Rattus norvegicus Ugt1a1 (UDP-glucuronosyltransferase 1A1)

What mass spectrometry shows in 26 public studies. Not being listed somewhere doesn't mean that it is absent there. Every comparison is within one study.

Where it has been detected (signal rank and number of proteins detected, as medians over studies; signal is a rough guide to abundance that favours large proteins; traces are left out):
* primary hepatocytes  no. 96 of 2200 (1 study)
* liver microtissues  no. 120 of 880 (1 study)
* liver  no. 270 of 3000 (14 studies, middle half 190 to 350)
* kidney tubules  no. 500 of 5900 (1 study)
* kidney  no. 550 of 4000 (6 studies, 410 to 1000)
* glomerulus  no. 710 of 6200 (1 study)
* R28 cells  no. 620 of 4200 (1 study)
* testis  no. 870 of 2900 (2 studies, 690 to 1100)
* bone marrow mesenchymal stromal cells  no. 1700 of 7300 (1 study)
* lung  no. 2000 of 6400 (2 studies, 1700 to 2300)
* spleen  no. 1300 of 2600 (1 study)
* cardiomyocytes  no. 2800 of 5500 (1 study)
* prostate  no. 2600 of 3900 (1 study)

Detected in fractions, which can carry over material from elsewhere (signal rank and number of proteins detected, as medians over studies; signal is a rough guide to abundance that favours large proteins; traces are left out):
* liver, microsomes  no. 110 of 5400 (1 study)

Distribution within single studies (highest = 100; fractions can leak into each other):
* liver 100, kidney 39, testis 12, spleen 6, down to lung 3
* kidney 100
* microvascular fragment spheroids 100, angiotumoroids 41, tumor cell spheroids 40

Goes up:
* low-dose disulfiram vs control diet — liver of adult male Sprague-Dawley rats fed a standard diet — 2.5-fold (n=8)
* high-dose disulfiram vs control diet — liver of adult male Sprague-Dawley rats fed a standard diet — 3.1-fold (n=8)

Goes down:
* angiotumoroid (tumor cells plus microvascular fragments) vs microvascular fragment spheroid — angiotumoroids of primary rat breast tumor cells co-cultured with adipose-derived microvascular fragments in low-attachment culture vs spheroids of rat adipose-derived microvascular fragments grown in low-attachment culture — 2.4-fold (n=4)
* pregnancy (day 18 of gestation) vs non-pregnant — liver of adult female Wistar rats — 1.8-fold (n=7)

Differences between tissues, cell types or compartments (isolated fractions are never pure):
* brain vs liver — Rattus norvegicus — quantified only in liver (n=3)
* kidney vs lung — Rattus norvegicus — 12-fold higher (n=8, technical repeats)
* kidney vs liver — Rattus norvegicus — 3.2-fold lower (n=3)
* tubules vs glomeruli, after ex vivo perifusion — Rattus norvegicus — 2.1-fold higher (n=3)
* lung vs kidney — Rattus norvegicus — quantified only in kidney (n=4)
* testis vs liver, both fresh frozen — Rattus norvegicus — 4.7-fold lower (n=4)
* testis vs kidney — Rattus norvegicus — quantified only in kidney (n=4)